== Protein composition of soybean (Glycine max) leaves after 5 days of spider mite infestation (1 to 279 of 839) ==

Soybean plants were infested with the two-spotted spider mite Tetranychus urticae, a pest that pierces leaf cells and feeds on their contents, and leaves were harvested after 5 days. Whole leaf tissue was ground in liquid nitrogen, and total protein was extracted and analysed by label-free data-independent mass spectrometry.

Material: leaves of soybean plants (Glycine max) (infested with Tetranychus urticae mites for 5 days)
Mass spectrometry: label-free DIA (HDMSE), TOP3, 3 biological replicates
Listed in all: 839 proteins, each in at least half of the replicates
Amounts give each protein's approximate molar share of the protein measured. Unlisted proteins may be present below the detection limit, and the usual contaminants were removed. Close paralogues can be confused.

Ribulose bisphosphate carboxylase large chain (rbcL) [P27066] — 2.7%
Stem 28 kDa glycoprotein (VSPA) [P15490] — 1.8%
ATP synthase subunit beta, chloroplastic (atpB) [Q2PMV0] — 1.4%
Ribulose bisphosphate carboxylase small subunit (RBCS1) [C6T1Y2] — 1.3%
Carbonic anhydrase (GLYMA_05G007100) [I1K1G3] — 1.2%
Ribulose bisphosphate carboxylase small subunit (LOC547605) [I1N6Q6] — 1.2%
ATP synthase subunit alpha (GLYMA_12G232000) [K7LWI4] — 1.1%
Chlorophyll a-b binding protein, chloroplastic (LOC100793702) [C6T8R7] — 1.1%
Cysteine proteinase (LOC100805702) [K7MNM4] — 0.99%
Photosystem I subunit PsaD (psaD) [A5Z2K3] — 0.91%
Stem 31 kDa glycoprotein (VSPB) [P10743] — 0.87%
Lectin_legB domain-containing protein (GLYMA_02G156800) [I1JFJ9] — 0.85%
ATPase_AAA_core domain-containing protein (RCABETA) [A0A0R0F761] — 0.85%
Chlorophyll a-b binding protein, chloroplastic (GLYMA_02G309500) [I1JJU8] — 0.84%
Phosphoglycerate kinase (GLYMA_15G261900) [A0A0R0GFW6] — 0.81%
16 kDa subunit of oxygen evolving system of photosystem II (LOC100499794) [C6SWP9] — 0.78%
Rubisco activase (RCA11) [D4N5G3] — 0.78%
33 kDa subunit of oxygen evolving system of photosystem II (LOC100798485) [C6TC92] — 0.77%
Fructose-bisphosphate aldolase (GLYMA_12G037400) [I1LPX6] — 0.75%
16 kDa subunit of oxygen evolving system of photosystem II (GLYMA_07G112000) [A0A0R0J8D5] — 0.75%
Photosystem I iron-sulfur center (psaC) [Q2PMN3] — 0.74%
Peptidylprolyl isomerase (LOC100778390) [C6TFQ0] — 0.74%
Chlorophyll a-b binding protein, chloroplastic (CAB3) [C6TLM4] — 0.73%
Glutamine synthetase (GS-2) [I1M170] — 0.71%
PsbP domain-containing protein (LOC100813388) [I1JJ05] — 0.68%
Lipoxygenase (GLYMA_15G026500) [A0A0R0G554] — 0.66%
Glyceraldehyde-3-phosphate dehydrogenase (GLYMA_19G106800) [I1N843] — 0.6%
Uncharacterized protein (GLYMA_13G267900) [A0A0R0GUI6] — 0.59%
Lipoxygenase (GLYMA_07G006900) [A0A0R0IYE6] — 0.58%
Aminomethyltransferase (LOC100800509) [I1MFI3] — 0.58%
Phosphoglycerate kinase (LOC100795933) [I1KTX8] — 0.55%
Chlorophyll a-b binding protein, chloroplastic (LOC100802138) [C6TKB2] — 0.54%
Catalase-4 (CAT4) [O48561] — 0.54%
Phosphoribulokinase (LOC100777515) [I1J4L6] — 0.53%
Cytochrome b559 subunit alpha (psbE) [Q2PMR7] — 0.52%
Thioredoxin-dependent peroxiredoxin (GLYMA_10G078400) [A0A0R4J495] — 0.52%
Ketoreductase domain-containing protein (LOC100809416) [A0A0R4J5C5] — 0.52%
Glyceraldehyde-3-phosphate dehydrogenase (GLYMA_16G044900) [I1ML66] — 0.51%
Transketolase (LOC100781676) [I1LFG4] — 0.5%
Germin-like protein (GLYMA_17G049800) [I1MSB1] — 0.5%
Ferredoxin--NADP reductase, chloroplastic (LOC100798467) [I1JCG8] — 0.5%
1-deoxy-D-xylulose-5-phosphate reductoisomerase (GLYMA_16G089000) [I1MM99] — 0.5%
Fructose-bisphosphate aldolase (LOC100798677) [I1JSJ3] — 0.5%
Germin-like protein (GER10) [C7S8C4] — 0.49%
Malate dehydrogenase (LOC100799793) [I1KL87] — 0.48%
Lipoxygenase (LOXB1) [B3TDK7] — 0.46%
Malate dehydrogenase (Mdh1) [Q9SPB8] — 0.46%
(S)-2-hydroxy-acid oxidase (LOC100777153) [B0M1B1] — 0.45%
Plastocyanin (GLYMA_04G020300) [I1JSY7] — 0.44%
PsbP domain-containing protein (LOC100795124) [I1N8N5] — 0.43%
33 kDa subunit of oxygen evolving system of photosystem II (LOC100820458) [C6TKL8] — 0.42%
Glycine cleavage system H protein (LOC100306654) [C6T0B7] — 0.42%
Serine hydroxymethyltransferase (LOC100499634) [C6ZJY8] — 0.41%
Glyceraldehyde-3-phosphate dehydrogenase (GAPC1) [I1KC66] — 0.4%
Chlorophyll a-b binding protein, chloroplastic (LOC100800350) [I1MNM3] — 0.4%
Chlorophyll a-b binding protein, chloroplastic (GLYMA_16G165200) [A0A0R4J5I3] — 0.4%
Photosystem II D2 protein (psbD) [Q2PMT8] — 0.38%
Phosphoribulokinase (LOC100807126) [I1L540] — 0.38%
Phosphoglycerate kinase (GLYMA_15G262100) [A0A368UH36] — 0.37%
Cytochrome f (petA) [P49161] — 0.37%
D-fructose-1,6-bisphosphate 1-phosphohydrolase (LOC100799873) [I1N2R6] — 0.36%
(S)-2-hydroxy-acid oxidase (LOC100170730) [I1MJ29] — 0.36%
Glyceraldehyde-3-phosphate dehydrogenase (GLYMA_06G015900) [I1K7A9] — 0.35%
33 kDa subunit of oxygen evolving system of photosystem II (LOC100792252) [I1MNK0] — 0.35%
Uncharacterized protein (LOC100499814) [C6SWZ1] — 0.35%
5-methyltetrahydropteroyltriglutamate--homocysteine S-methyltransferase (LOC547643) [I1MKZ0] — 0.35%
Chlorophyll a-b binding protein, chloroplastic (LOC100789786) [A0A0R0FSY2] — 0.34%
Aminotran_1_2 domain-containing protein (GLYMA_01G026700) [I1J547] — 0.34%
Photosystem I reaction center subunit N, chloroplastic (LOC100306036) [C6SXP5] — 0.33%
Photosystem I reaction center subunit V, chloroplastic (LOC100499718) [C6SVU4] — 0.33%
Chlorophyll a-b binding protein, chloroplastic (GLYMA_08G180000) [I1KUE5] — 0.33%
Putative NADH-dependent hydroxypyruvate reductase (P42-1) [Q84L66] — 0.32%
Sedoheptulose-1,7-bisphosphatase, chloroplastic (LOC100788090) [I1LMN5] — 0.32%
Histone H2B (LOC100793796) [A0A0R0H449] — 0.32%
Glyceraldehyde-3-phosphate dehydrogenase (LOC100806482) [C6T9R8] — 0.32%
RuBisCO large subunit-binding protein subunit beta, chloroplastic (LOC100777674) [A0A0R0IU60] — 0.32%
Photosystem II 10 kDa polypeptide, chloroplastic (LOC100499745) [C6SW43] — 0.31%
Chlorophyll a-b binding protein, chloroplastic (GLYMA_15G052400) [K7M9Q3] — 0.31%
Chlorophyll a-b binding protein, chloroplastic (LOC100820327) [I1LC20] — 0.31%
Elongation factor Tu (LOC100805960) [I1JXC1] — 0.31%
Stromal 70 kDa heat shock-related protein, chloroplastic (LOC100800698) [I1MJU7] — 0.31%
ATP synthase epsilon chain, chloroplastic (atpE) [Q2PMU9] — 0.31%
PsbP domain-containing protein (LOC100802315) [I1KXW9] — 0.31%
Chlorophyll a-b binding protein, chloroplastic (LOC100790960) [C6T868] — 0.31%
L-ascorbate peroxidase (apx2) [Q76LA6] — 0.31%
Fructose-bisphosphate aldolase (LOC100818383) [I1LJ68] — 0.3%
Superoxide dismutase (LOC100815376) [A0A0R0HJA5] — 0.3%
H(+)-transporting two-sector ATPase (GLYMA_13G078600) [A0A0R0GJT8] — 0.3%
Elongation factor 1-alpha (TEFS1) [P25698] — 0.3%
Epimerase domain-containing protein (LOC100816596) [I1L838] — 0.3%
PsbP domain-containing protein (GLYMA_18G114900) [I1N123] — 0.3%
Ribose-5-phosphate isomerase (GLYMA_03G246300) [A0A0R0KPC8] — 0.29%
Chlorophyll a-b binding protein, chloroplastic (LOC100785180) [I1J7A8] — 0.29%
Malate dehydrogenase (GLYMA_02G005500) [A0A0R4J2L9] — 0.29%
Photosystem II CP47 reaction center protein (psbB) [Q2PMQ9] — 0.29%
Glutamine synthetase (LOC100780873) [I1MFC4] — 0.28%
Lipoxygenase (GLYMA_07G034800) [I1KH67] — 0.28%
Cysteine proteinase (LOC100811719) [C6TKC0] — 0.27%
Photosystem II CP43 reaction center protein (psbC) [Q2PMT9] — 0.27%
33 kDa subunit of oxygen evolving system of photosystem II (LOC100811386) [C6T7N2] — 0.26%
Elongation factor 1-alpha (GLYMA_05G114900) [A0A0R0JTV5] — 0.26%
Cysteine synthase (LOC100815330) [A0A0R4J2P9] — 0.26%
Alanine--glyoxylate transaminase (GLYMA_18G116900) [K7MRF5] — 0.25%
RuBisCO large subunit-binding protein subunit alpha, chloroplastic (GLYMA_12G078100) [I1LR60] — 0.25%
Ferredoxin (LOC100305932) [C6SX81] — 0.25%
RuBisCO-associated protein (P39657) — 0.25%
Carbonic anhydrase (GLYMA_19G007700) [I1N5Q8] — 0.25%
Plastoquinol--plastocyanin reductase (GLYMA_13G302900) [I1M3Y7] — 0.25%
Plastoquinol--plastocyanin reductase (GLYMA_12G199400) [I1LUB3] — 0.24%
Glycine cleavage system P protein (LOC100819714) [I1M923] — 0.24%
Alpha-form rubisco activase (RCAalpha) [D4N5G0] — 0.24%
Actin (LOC100813437) [A0A0R0HEM1] — 0.24%
Epimerase domain-containing protein (GLYMA_03G230000) [I1JR38] — 0.24%
Ferredoxin--NADP reductase, chloroplastic (LOC100793840) [A0A0R4J5K2] — 0.24%
Alanine--glyoxylate transaminase (LOC732565) [C6TK73] — 0.23%
Ferredoxin (LOC100813636) [I1K498] — 0.23%
Peroxisomal hydroxypyruvate reductase (LOC547640) [B0M1A3] — 0.23%
F-ATPase gamma subunit (GLYMA_15G107900) [I1MFH3] — 0.23%
ATP synthase subunit beta (LOC100797948) [A0A0R4J4C8] — 0.23%
Glutamine amidotransferase type-2 domain-containing protein (GLYMA_03G128300) [A0A368UIE9] — 0.23%
Aminotran_1_2 domain-containing protein (LOC100787173) [I1JC65] — 0.23%
Transketolase (LOC100805786) [A0A0R4J653] — 0.23%
PKS_ER domain-containing protein (LOC100780585) [I1N1G8] — 0.22%
ATP synthase delta chain, chloroplastic (LOC100819224) [I1MUQ0] — 0.22%
Chlorophyll a-b binding protein, chloroplastic (GLYMA_03G060300) [A0A0R0KFE8] — 0.22%
PSI subunit V (LOC100527240) [C6T3Q7] — 0.22%
Seed linoleate 9S-lipoxygenase-2 (LOX1.2) [P09439] — 0.22%
thioredoxin-dependent peroxiredoxin (GLYMA_03G200600) [A0A0R0KTK4] — 0.21%
Histone H3 (LOC100305466) [C6SV66] — 0.21%
Leghemoglobin reductase (LOC100788043) [I1MRV6] — 0.21%
Glycine cleavage system P protein (LOC100777528) [I1MXB2] — 0.21%
Photosystem I P700 chlorophyll a apoprotein A2 (psaB) [Q2PMU2] — 0.21%
Uncharacterized protein (GLYMA_13G130900) [K7LZH1] — 0.21%
Sedoheptulose-1,7-bisphosphatase, chloroplastic (LOC100786122) [I1MZ53] — 0.21%
Carbonic anhydrase (GLYMA_18G138400) [A0A0R0F016] — 0.21%
Thioredoxin domain-containing protein (LOC100814030) [A0A0R4J537] — 0.2%
Lipoxygenase (LOC547694) [I1KUQ0] — 0.2%
Kunitz trypsin protease inhibitor (KTI-2) [B1ACD5] — 0.2%
Glyceraldehyde-3-phosphate dehydrogenase (GLYMA_04G193500) [A0A0R0KA84] — 0.2%
Chlorophyll a-b binding protein, chloroplastic (GLYMA_06G194900) [A0A0R0JQ91] — 0.19%
PNP_UDP_1 domain-containing protein (GLYMA_06G084200) [I1K9C4] — 0.19%
Photosystem I reaction center subunit VI (LOC100499832) [C6SX75] — 0.19%
PEROXIDASE_4 domain-containing protein (LOC100795192) [A0A0R0GNN3] — 0.19%
Aminomethyltransferase (LOC100809241) [I1MR41] — 0.18%
Gamma-glutamyl hydrolase (P93164) — 0.18%
WD_REPEATS_REGION domain-containing protein (GLYMA_05G243800) [I1K5E6] — 0.18%
Elongation factor Tu, chloroplastic (TUFA) [Q43467] — 0.18%
Photosystem I reaction center subunit III (LOC100807732) [A0A0R4J389] — 0.18%
Chlorophyll a-b binding protein, chloroplastic (GLYMA_04G167900) [I1JWT9] — 0.18%
Triose-phosphate isomerase (GLYMA_15G038100) [A0A0R0G6T3] — 0.18%
O-methyltransferase SOMT-9 (SOMT-9) [C6SVC4] — 0.17%
Pentose-5-phosphate 3-epimerase (LOC100786514) [I1JZN0] — 0.17%
Pentose-5-phosphate 3-epimerase (LOC100817791) [I1MTV4] — 0.17%
Peptidyl-prolyl cis-trans isomerase 2 (CYP2) [A0A0R0H9T5] — 0.17%
ADP-ribosylation factor (LOC100305887) [C6SX15] — 0.17%
Epimerase domain-containing protein (LOC100806281) [A0A0R4J4L1] — 0.17%
Importin subunit alpha (LOC100792804) [I1MRN6] — 0.17%
Carbonic anhydrase (LOC100810496) [I1J593] — 0.17%
Lipoxygenase (GLYMA_13G347800) [I1M599] — 0.16%
Succinate-semialdehyde dehydrogenase (ALDH5F2) [I1MJE1] — 0.16%
Tr-type G domain-containing protein (LOC100788357) [I1MJ86] — 0.16%
Aspartate aminotransferase (LOC547792) [A0A0R0FQN0] — 0.16%
Serine hydroxymethyltransferase (LOC100499635) [C6ZJZ0] — 0.16%
Glutaredoxin-dependent peroxiredoxin (LOC100499771) [C6SWE0] — 0.16%
Plant basic secretory protein (BSP) family protein (GLYMA_10G261200) [I1LEI5] — 0.16%
Malate dehydrogenase (GLYMA_08G063800) [I1KQU5] — 0.16%
Photosystem II protein D1 (psbA) [P02957] — 0.15%
Ubiquitin (LOC100527579) [C6T4R9] — 0.15%
Dirigent protein (DRR1) [C6SX05] — 0.15%
Thioredoxin-dependent peroxiredoxin (GLYMA_17G046500) [I1MS47] — 0.15%
Tubulin alpha chain (GLYMA_08G115100) [I1KSD0] — 0.15%
Histone H2A (LOC100784431) [C6TMV8] — 0.15%
Fructose-bisphosphate aldolase (GLYMA_20G122500) [I1NFR3] — 0.15%
Harpin binding protein 1 (HrBP1) [Q5QJB6] — 0.15%
ATP synthase delta chain, chloroplastic (LOC100815063) [I1K0B2] — 0.14%
AAA domain-containing protein (LOC100816354) [I1KRI0] — 0.14%
Vacuolar proton pump subunit B (LOC100791429) [I1LF60] — 0.14%
Glutamine amidotransferase type-2 domain-containing protein (GLYMA_19G130800) [I1N8T0] — 0.14%
ZnMc domain-containing protein (GLYMA_02G215700) [I1JH15] — 0.14%
Actin (GLYMA_18G290800) [I1N570] — 0.14%
Aldo_ket_red domain-containing protein (CHR2) [I1MQN7] — 0.14%
Purple acid phosphatase (GLYMA_06G170300) [I1KC33] — 0.14%
50S ribosomal protein L12, chloroplastic (LOC100800454) [I1LPI1] — 0.14%
Photosystem I P700 chlorophyll a apoprotein A1 (psaA) [Q2PMU3] — 0.14%
Lipoxygenase (GLYMA_08G189300) [A0A0R0IP85] — 0.13%
20 kDa chaperonin, chloroplastic (LOC100803033) [C6TJG0] — 0.13%
Tubulin beta chain (TUBB3) [Q2TFP1] — 0.13%
Glutaredoxin-dependent peroxiredoxin (LOC100783307) [I1NAI6] — 0.13%
ATP synthase subunit beta (LOC100789705) [I1NFS4] — 0.13%
ATP synthase subunit alpha, mitochondrial (ATPA) [Q01915] — 0.13%
Catalase (CAT5) [I1K7D3] — 0.13%
Histone H4 (P0CG89) — 0.13%
S-(hydroxymethyl)glutathione dehydrogenase (GLYMA_03G168700) [I1JP95] — 0.13%
40S ribosomal protein S12 (LOC100500093) [C6T064] — 0.13%
Actin (GLYMA_06G150100) [I1KBG2] — 0.13%
Imidazole glycerol phosphate synthase hisHF (LOC100500353) [K7MQT5] — 0.13%
Ferredoxin--NADP reductase, chloroplastic (LOC100802032) [A0A0R4J4B4] — 0.13%
Aminomethyltransferase (LOC100778188) [I1KNF5] — 0.13%
Lipoxygenase (LOC100803358) [I1MD20] — 0.12%
Clp R domain-containing protein (LOC100804035) [I1KBY3] — 0.12%
14_3_3 domain-containing protein (GLYMA_14G176900) [A0A0R4J5A5] — 0.12%
Seed linoleate 9S-lipoxygenase (LOX1.4) [P24095] — 0.12%
Glutamate-1-semialdehyde 2,1-aminomutase (LOC100790574) [I1JSD2] — 0.12%
CAAD domain-containing protein (GLYMA_07G060700) [I1KI04] — 0.12%
50S ribosomal protein L12, chloroplastic (GLYMA_11G099300) [K7LNW5] — 0.12%
Actin (GLYMA_15G050200) [I1MDT4] — 0.12%
14_3_3 domain-containing protein (GLYMA_08G363800) [A0A0R0J4X0] — 0.12%
ACT domain-containing protein (LOC100817063) [A0A0R0FTU5] — 0.12%
Cytochrome b6 (petB) [Q2PMQ5] — 0.12%
NAD(P)-bd_dom domain-containing protein (LOC100801140) [I1LJY2] — 0.12%
Triosephosphate isomerase (GLYMA_13G336200) [A0A368UHG1] — 0.12%
40S ribosomal protein S28 (LOC100306357) [C6SZ18] — 0.12%
Purple acid phosphatase (LOC100814531) [I1K0B0] — 0.12%
Usp domain-containing protein (LOC100306505) [C6SZN6] — 0.11%
Malic enzyme (GLYMA_08G034300) [K7L4Q7] — 0.11%
Uncharacterized protein (GLYMA_02G019600) [I1JBN4] — 0.11%
Beta-amylase (BMY1) [P10538] — 0.11%
Fructose-bisphosphate aldolase (LOC100792394) [I1M6D5] — 0.11%
DHAR class glutathione S-transferase (DHAR3) [C6TGU0] — 0.11%
DHAR class glutathione S-transferase (DHAR4) [I1NJ59] — 0.11%
F-ATPase gamma subunit (LOC100797290) [I1M100] — 0.11%
ATP synthase subunit b, chloroplastic (atpF) [Q2PMS9] — 0.11%
CYTOSOL_AP domain-containing protein (LOC100808230) [I1N7G4] — 0.11%
Chlorophyll a-b binding protein, chloroplastic (P12471) — 0.11%
Epimerase domain-containing protein (LOC100795966) [I1JFA6] — 0.11%
RRM domain-containing protein (GLYMA_05G043200) [A0A0R0JQU1] — 0.11%
Inositol methyltransferase (LOC100812768) [G9I8U0] — 0.11%
40S ribosomal protein SA (LOC548014) [A0A0R0J3D8] — 0.11%
FAS1 domain-containing protein (LOC100500293) [A0A0R0H8B1] — 0.11%
Glutamine synthetase cytosolic isozyme 1 (P24099) — 0.11%
Peptidase_S9 domain-containing protein (LOC100794040) [A0A0R0F877] — 0.11%
Apyrase (GLYMA_16G043500) [A0A368UGT8] — 0.11%
Photosystem II 22 kDa protein, chloroplastic (GLYMA_06G113200) [I1KA98] — 0.11%
alpha-D-xyloside xylohydrolase (LOC100808526) [I1J6K4] — 0.11%
phosphoglycolate phosphatase (LOC100820476) [I1L676] — 0.11%
Cucumisin (LOC100793805) [K7M592] — 0.1%
NAD(P)-bd_dom domain-containing protein (LOC100790239) [I1LQL6] — 0.1%
Uncharacterized protein (GLYMA_09G240600) [I1L602] — 0.1%
Histone H2A (LOC100500068) [C6SZZ5] — 0.1%
Glutathione reductase, chloroplastic (GR) [P48640] — 0.1%
Chlorophyll a-b binding protein, chloroplastic (LOC100820335) [I1MZ32] — 0.1%
Small ribosomal subunit protein bS1c (LOC100812847) [C6T883] — 0.099%
V-ATPase 69 kDa subunit (GLYMA_07G002300) [I1KG34] — 0.099%
Peptidyl-prolyl cis-trans isomerase (GLYMA_06G005100) [A0A0R0JF58] — 0.099%
Acid phosphatase (GLYMA_08G200200) [A0A368UIN5] — 0.099%
AAA domain-containing protein (LOC100798355) [I1K360] — 0.099%
Peptidylprolyl isomerase (GLYMA_19G009700) [I1N5T2] — 0.098%
Glutamate decarboxylase (GAD) [A8C8H5] — 0.097%
PAP_fibrillin domain-containing protein (LOC100803742) [I1J4S3] — 0.097%
Peroxidase (GLYMA_05G103600) [A0A0R0JYS9] — 0.096%
UTP--glucose-1-phosphate uridylyltransferase (LOC100790112) [I1MBR7] — 0.096%
MORF/ORRM1/DAG-like MORF domain-containing protein (GLYMA_15G064300) [I1ME71] — 0.096%
Profilin (LOC100499717) [C6SVT2] — 0.095%
Putative Kunitz trypsin protease inhibitor (KTI-3) [B1ACD3] — 0.095%
Phosphoglycerate kinase (GLYMA_08G165400) [A0A0R0IRH4] — 0.094%
PLAT domain-containing protein (GLYMA_08G137000) [I1KT36] — 0.094%
ATP synthase subunit d, mitochondrial (LOC100306184) [C6SYC1] — 0.094%
Beta-amylase (LOC100787580) [I1LRU3] — 0.094%
ATP-dependent Clp protease proteolytic subunit (LOC100812280) [I1J836] — 0.094%
Photosystem II 22 kDa protein, chloroplastic (LOC100807355) [I1JZ64] — 0.093%
Aldo_ket_red domain-containing protein (LOC100781297) [I1LAJ3] — 0.093%
Nucleoside diphosphate kinase (LOC100527475) [C6T4F9] — 0.092%
Uncharacterized protein (LOC100170756) [I1N628] — 0.092%
Lactoylglutathione lyase (GLYI-4) [K7KRQ2] — 0.091%
Triosephosphate isomerase, chloroplastic (LOC100812398) [I1LZA5] — 0.091%
Photosystem II stability/assembly factor (LOC100805606) [I1LPJ4] — 0.09%
40S ribosomal protein S6 (RPS6) [B2BF98] — 0.089%
Photosystem II phosphoprotein (GLYMA_05G092100) [K7KP67] — 0.089%
GTP-binding nuclear protein (LOC100801379) [A0A0R0JJA1] — 0.088%
Photosystem I reaction center subunit psaK, chloroplastic (LOC100527056) [K7MCH3] — 0.088%
Chlorophyll a-b binding protein, chloroplastic (LOC100783223) [I1KR46] — 0.088%
Pyr_redox_2 domain-containing protein (LOC100500084) [A0A0R0HR30] — 0.087%
Peptidyl-prolyl cis-trans isomerase (GLYMA_20G249300) [I1NJE9] — 0.087%
Tubulin beta chain (LOC100784236) [I1K2Y0] — 0.087%
Peptidylprolyl isomerase (LOC100784939) [I1LQB0] — 0.086%
PLAT domain-containing protein (LOC100793024) [I1LNL7] — 0.086%
ATPase_AAA_core domain-containing protein (GLYMA_14G067000) [I1M841] — 0.086%
NAD(P)-bd_dom domain-containing protein (LOC100794855) [A0A0R0JAM3] — 0.085%
ML domain-containing protein (LOC100500058) [C6SZX0] — 0.085%

Photosynthetic proteins such as Rubisco, chloroplast ATP synthase, chlorophyll a-b binding proteins and Calvin cycle enzymes lead the list, with carbonic anhydrase and glutamine synthetase also among the most abundant. Vegetative storage proteins and lipoxygenases, which accumulate in soybean leaves, are prominent as well.